FA 22:2

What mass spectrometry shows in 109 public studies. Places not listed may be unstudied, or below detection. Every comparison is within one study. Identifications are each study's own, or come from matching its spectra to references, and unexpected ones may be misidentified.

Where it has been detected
blood plasma (Homo sapiens) [23 studies]
blood serum (Mus musculus) [10 studies]
blood serum (Homo sapiens) [9 studies]
blood plasma (Mus musculus) [6 studies]
feces (Homo sapiens) [3 studies]
feces (Mus musculus) [3 studies]
liver (Mus musculus) [3 studies]
retina (Mus musculus) [3 studies]
cecal contents (Mus musculus) [3 studies]
skeletal muscle (Bos taurus) [2 studies]
Huh-7 Lok cells (Homo sapiens) [2 studies]
liver (Homo sapiens) [2 studies]
ear skin (Mus musculus) [2 studies]
kidney (Mus musculus) [2 studies]
sciatic nerve (Mus musculus) [2 studies]
skeletal muscle (Mus musculus) [2 studies]
lung (Mus musculus) [2 studies]
basal ganglia (Mus musculus) [2 studies]
cerebellum (Mus musculus) [2 studies]
cerebral cortex (Mus musculus) [2 studies]
hippocampus (Mus musculus) [2 studies]
hypothalamus (Mus musculus) [2 studies]
medulla (Mus musculus) [2 studies]
midbrain (Mus musculus) [2 studies]
olfactory bulb (Mus musculus) [2 studies]
pons (Mus musculus) [2 studies]
thalamus (Mus musculus) [2 studies]
lung airways (Mus musculus) [2 studies]
heart (Mus musculus) [2 studies]
colon contents (Mus musculus) [2 studies]
right ventricle (Rattus norvegicus) [2 studies]
eggs (Aedes albopictus) [1 study]
MDCK cells (Canis lupus familiaris) [1 study]
HEK293 cells (Homo sapiens) [1 study]
scalp (Homo sapiens) [1 study]
white adipose tissue (Homo sapiens) [1 study]
Huh7 cells (Homo sapiens) [1 study]
subcutaneous adipose tissue (Homo sapiens) [1 study]
GSC 8-11 cells (Homo sapiens) [1 study]
pancreatic cyst fluid (Homo sapiens) [1 study]
skeletal muscle (Homo sapiens) [1 study]
muscle (Homo sapiens) [1 study]
urine (Homo sapiens) [1 study]
K562 cells (Homo sapiens) [1 study]
iPSC-derived cardiomyocytes (Homo sapiens) [1 study]
blood serum (Homo sapiens with Plasmodium falciparum) [1 study]
jejunum lumen (Homo sapiens) [1 study]
umbilical cord blood plasma (Homo sapiens) [1 study]
cord blood plasma (Homo sapiens) [1 study]
intestinal lumen (Homo sapiens) [1 study]
stool (Homo sapiens) [1 study]
fallopian tube epithelial cells (Homo sapiens) [1 study]
ovarian cancer cells (Homo sapiens) [1 study]
A549 cells (Homo sapiens) [1 study]
A549 cells (Homo sapiens with Rickettsia parkeri) [1 study]
mammary epithelial stem-like cells (Homo sapiens) [1 study]
leaf (Lactuca sativa) [1 study]
brain (Mesocricetus auratus) [1 study]
juvenile whole animal (Metacarcinus magister) [1 study]
whole animal (Metacarcinus magister) [1 study]
adrenal gland (Mus musculus) [1 study]
brain (Mus musculus) [1 study]
brown adipose tissue (Mus musculus) [1 study]
small intestine (Mus musculus) [1 study]
white adipose tissue (Mus musculus) [1 study]
hindbrain (Mus musculus) [1 study]
gastric antrum (Mus musculus) [1 study]
gastric corpus (Mus musculus) [1 study]
dorsal root ganglion (Mus musculus) [1 study]
cecal contents (Mus musculus with Clostridioides difficile) [1 study]
epididymal adipose tissue (Mus musculus) [1 study]
bone marrow-derived macrophages (Mus musculus) [1 study]
blood plasma (Mus musculus with Plasmodium chabaudi) [1 study]
cecum (Mus musculus with Escherichia coli) [1 study]
cecum (Mus musculus) [1 study]
blood serum (Mus musculus with Toxoplasma gondii) [1 study]
cultured kidney cells (Mus musculus) [1 study]
colon mucosa (Mus musculus) [1 study]
stomach contents (Mus musculus) [1 study]
proximal small intestine contents (Mus musculus) [1 study]
mid small intestine contents (Mus musculus) [1 study]
distal small intestine contents (Mus musculus) [1 study]
extensor digitorum longus muscle (Mus musculus) [1 study]
soleus muscle (Mus musculus) [1 study]
gastrocnemius muscle (Mus musculus) [1 study]
CD8+ T cells (Mus musculus) [1 study]
spleen (Myotis lucifugus) [1 study]
spleen (Myotis lucifugus with Pseudogymnoascus destructans) [1 study]
leaf (Ocimum basilicum) [1 study]
distal colon (Rattus norvegicus) [1 study]
colon (Rattus norvegicus) [1 study]
intestinal neoplasm (Rattus norvegicus) [1 study]
blood plasma (Rattus norvegicus) [1 study]
edible part (Solanum lycopersicum) [1 study]
feces (microbial community with Homo sapiens) [1 study]

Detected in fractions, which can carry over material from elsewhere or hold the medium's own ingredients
gastric antrum, isolated glands (Mus musculus) [1 study]
gastric corpus, isolated glands (Mus musculus) [1 study]
gastrocnemius muscle, mitochondria (Rattus norvegicus) [1 study]

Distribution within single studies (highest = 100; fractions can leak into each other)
Mus musculus: thalamus 100, hypothalamus 99, midbrain 95, cerebral cortex 91, down to hippocampus 45

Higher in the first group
delivery vs first trimester, in maternal blood plasma from pregnant women: 1.8× (n=56)
delivery vs first trimester, in plasma of pregnant women: 2.1× (n=44)
immediately after race walking vs before exercise, in serum of male student race walkers: 2.3× (n=19)
immediately after race walk vs before race walk, in serum of male student race-walking athletes: 3× (n=19)
cholelithiasis with Liver-Gallbladder Damp-Heat syndrome vs healthy, in serum of adults with cholelithiasis vs serum of adults: 1.6× (n=28)
TLR3 ligand (48 h) vs untreated, in bone marrow-derived macrophages differentiated in culture from C57BL/6J mice: 1.7× (n=4)
TLR3 ligand (48 h) vs untreated, in bone marrow-derived macrophages from C57BL/6J mice: 1.7× (n=4)
TLR7 ligand (48 h) vs untreated, in bone marrow-derived macrophages from C57BL/6J mice: 1.6× (n=4)
TLR3 ligand vs untreated, in bone marrow-derived macrophages from C57BL/6J mice, wild-type: 1.7× (n=4)
TLR4 ligand vs untreated, in bone marrow-derived macrophages from C57BL/6J mice, wild-type: 1.6× (n=4)
TLR4 ligand plus interferon-gamma vs untreated, in IFNAR knockout cells, in bone marrow-derived macrophages from C57BL/6J mice, IFNAR knockout: 1.7× (n=4)
30 h after C. difficile challenge vs before challenge, in cecal content of cefoperazone-treated adult C57BL/6 mice: 2.4× (n=7)
AOM vs control, in colon of rats: 2× (n=3)
Spade vs wild type at 10 weeks, in ear skin of mice at 10 weeks of age: 6.7× (n=3)
1000 nM methotrexate (24 h) vs vehicle, in human K562 cells: 3.7× (n=10)
Fads2 knockout vs wild type, in liver of 8-10 week old male C57BL/6J mice: 1.5× (n=3)
Ldlr knockout vs wild type, both on normal diet, in thioglycollate-elicited peritoneal macrophages of male mice: 1.6× (n=9)
Ldlr knockout vs wild type, both on high cholesterol/high fat diet, in thioglycollate-elicited peritoneal macrophages of male mice: 1.5× (n=9)
linoleic acid vs untreated, FADS2 knockout cells, in mitochondria isolated from human U2OS cells: 1.7× (n=4)

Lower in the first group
high-dose glucagon infusion 4 h vs before infusion, in blood plasma of healthy adults with overweight or obesity: 1.7× (n=10)
ozone vs air exposure, both on normal drinking water, in serum of adult male C57BL/6J mice: 2.2× (n=8)
Toxoplasma gondii infection (9 weeks) vs uninfected, in serum of adult male C57BL/6 mice: 1.8× (n=8)
amoxicillin vs vehicle, in luminal contents of the cecum of C57BL/6 mice: 2.4× (n=6)
16 weeks vs 3 weeks old, in cerebellum of male and female C57BL/6NCrl mice: 2.9× (n=16)
fish oil vs control, in colon of rats: 2.3× (n=3)
fish oil vs no fish oil, both with AOM, in colon of rats: 2.1× (n=3)
EPA-FFA vs control diet, in tumor-adjacent normal colon of male F344 Pirc rats: 2.5× (n=7)
high-dose TP-252 vs control diet, in tumor-adjacent normal colon of male F344 Pirc rats: 2× (n=7)
fish oil vs no fish oil, without tumor, in distal colon of rats: 1.8× (n=3)
high-cellulose purified diet with 8% inulin vs low-fiber purified diet, both with anti-PD-1, in feces of female C57BL/6J mice bearing subcutaneous tumors: 2.1× (n=6)
high cholesterol/high fat diet vs normal diet, both wild type, in thioglycollate-elicited peritoneal macrophages of male mice: 3.3× (n=9)
high cholesterol/high fat diet vs normal diet, both Ldlr knockout, in thioglycollate-elicited peritoneal macrophages of male mice: 3.4× (n=9)

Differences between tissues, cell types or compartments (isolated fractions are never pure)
cord blood vs first trimester maternal plasma, in Homo sapiens: 2.9× higher (n=44)
hippocampus vs cerebral cortex, in brain regions of 92-week-old wild-type C57BL/6N mice: 1.6× lower (n=16)
olfactory bulb vs cerebral cortex, in brain regions of 92-week-old wild-type C57BL/6N mice: 1.6× lower (n=15)